## Rattus norvegicus Plin1 – Perilipin-1

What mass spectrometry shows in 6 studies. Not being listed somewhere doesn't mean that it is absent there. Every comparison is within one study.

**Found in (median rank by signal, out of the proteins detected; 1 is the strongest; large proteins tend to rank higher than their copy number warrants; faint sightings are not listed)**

biotube graft | #330 of 1600 (1 study)
skeletal muscle | #1000 of 2600 (2 studies)
kidney | #2900 of 5300 (2 studies, 1500 to 4200)
spinal cord | #5000 of 7100 (1 study)

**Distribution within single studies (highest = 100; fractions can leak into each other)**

skeletal muscle 100, lung 6

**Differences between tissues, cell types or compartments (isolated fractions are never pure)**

skeletal muscle vs heart, in Rattus norvegicus: quantified only in muscle (n=8, technical repeats)